Pseudomonas putida PP_0914 GGDEF domain protein

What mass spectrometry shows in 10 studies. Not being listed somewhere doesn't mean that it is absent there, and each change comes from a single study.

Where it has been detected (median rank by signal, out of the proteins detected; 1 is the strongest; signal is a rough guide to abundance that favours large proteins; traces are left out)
- cultured cells — rank 1100 of 2000 (10 studies, middle half 1000 to 1200)

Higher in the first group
- Pseudomonas putida KT2440 wild-type strain cultures | acetate vs glucose as carbon source | 1.8-fold (n=3)

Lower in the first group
- Pseudomonas putida KT2440 strain HGL0496 cultured in M9 glucose medium | isoprenol vs no isoprenol | 4.9-fold (n=3)
- Pseudomonas putida KT2440 strain HGL0500 cultured in M9 glucose medium | isoprenol vs no isoprenol | 9.2-fold (n=3)
- Pseudomonas putida KT2440 strain HGL0640 cultured in M9 glucose medium | isoprenol vs no isoprenol | 15-fold (n=3)
- cells of engineered Pseudomonas putida KT2440 strains | evolved strain LSM1 vs parental strain JE3692, both in high sugar mixture medium | 2.7-fold (n=4)
- Pseudomonas putida KT2440 CRISPRi strains engineered for isoprenol production | CRISPRi PP_0368+PP_0528+PP_0812 vs control strain | 3.3-fold (n=3)
- Pseudomonas putida KT2440 CRISPRi strains engineered for isoprenol production | CRISPRi PP_0812+PP_0813 vs control strain | 2.6-fold (n=3)